## Proton-gradient related-like___(1 of 1) PTHR31032//PTHR31032:SF1 - FAMILY NOT NAMED // PGR5-LIKE PROTEIN 1A, CHLOROPLASTIC-RELATED (PGRL1) in Chlamydomonas reinhardtii [CHLRE_07g340200v5]

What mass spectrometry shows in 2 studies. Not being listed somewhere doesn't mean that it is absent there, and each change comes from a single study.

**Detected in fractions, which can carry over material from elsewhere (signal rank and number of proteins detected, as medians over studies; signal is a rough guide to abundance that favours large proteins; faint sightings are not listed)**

- chloroplasts, thylakoid membranes; #84 of 380 (1 study)

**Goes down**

- high light for 24 h vs normal light [Chlamydomonas reinhardtii cells grown photoautotrophically in TP medium (strains CC-124, CC-125 and CC-4375 IFT46::YFP)]: 1.8-fold (n=12)

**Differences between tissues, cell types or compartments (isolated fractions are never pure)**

- low-density membrane vs thylakoid membrane [chloroplast membrane fractions from Chlamydomonas reinhardtii cells]: 11-fold lower (n=2)

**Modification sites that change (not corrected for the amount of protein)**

- S50 phosphorylation (CHLRE_07g340200v5): high light for 24 h vs normal light [Chlamydomonas reinhardtii cells grown photoautotrophically in TP medium (strains CC-124, CC-125 and CC-4375 IFT46::YFP)]: 8.4-fold lower (n=12)